== ndufa4a – Cytochrome c oxidase subunit NDUFA4 in Danio rerio [Q7ZTT8] ==

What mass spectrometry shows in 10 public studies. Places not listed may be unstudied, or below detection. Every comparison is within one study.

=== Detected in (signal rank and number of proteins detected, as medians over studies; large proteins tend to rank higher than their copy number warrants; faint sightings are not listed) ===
- liver [#280 of 3000 (2 studies, 200 to 360)]
- heart atrium [#190 of 830 (1 study)]
- embryo [#330 of 2200 (2 studies, 300 to 360)]
- heart [#290 of 1200 (1 study)]
- sperm [#710 of 4700 (1 study)]
- testis [#430 of 1100 (1 study)]
- endothelial cells [#640 of 2000 (1 study)]
- PAC2 cells [#2700 of 6400 (1 study)]

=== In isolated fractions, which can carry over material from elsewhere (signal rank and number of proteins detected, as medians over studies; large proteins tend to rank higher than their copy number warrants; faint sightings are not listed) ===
- skeletal muscle, mitochondria [#230 of 1100 (1 study)]